# Sucrose synthase 1 (SUS1) in Oryza sativa

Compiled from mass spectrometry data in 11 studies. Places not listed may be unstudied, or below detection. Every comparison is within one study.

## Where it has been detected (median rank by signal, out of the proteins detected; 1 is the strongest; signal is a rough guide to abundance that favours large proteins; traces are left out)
* shoot — rank 2 of 4300 (1 study)
* shoot (Oryza sativa with Rhizoctonia solani) — rank 2 of 4300 (1 study)
* seedling — rank 25 of 4200 (1 study)
* leaf — rank 110 of 6800 (6 studies, 18 to 6500)
* cultured cells — rank 61 of 1900 (1 study)
* seed — rank 110 of 6000 (1 study)
* anther — rank 190 of 1700 (1 study)
* leaf (Oryza sativa with Schizotetranychus oryzae) — rank 130 of 510 (1 study)
* leaf (Oryza sativa with Magnaporthe oryzae) — rank 890 of 2300 (1 study)

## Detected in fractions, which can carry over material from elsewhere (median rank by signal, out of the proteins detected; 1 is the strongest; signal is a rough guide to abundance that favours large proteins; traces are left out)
* leaf sheath, plasma membrane — rank 10 of 1900 (1 study)
* shoot, extracellular vesicles — rank 22 of 3900 (1 study)
* leaf, plasma membrane — rank 19 of 2000 (1 study)
* shoot, extracellular vesicles (Oryza sativa with Rhizoctonia solani) — rank 26 of 3300 (1 study)
* etiolated seedling, plasma membrane — rank 24 of 1500 (1 study)

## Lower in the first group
* Schizotetranychus oryzae infestation vs control — leaves of greenhouse-grown Oryza sativa cv. Nipponbare plants — 1.7× (n=3)

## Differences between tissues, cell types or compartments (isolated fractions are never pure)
* seed vs leaf — Oryza sativa — 1.6× lower (n=3)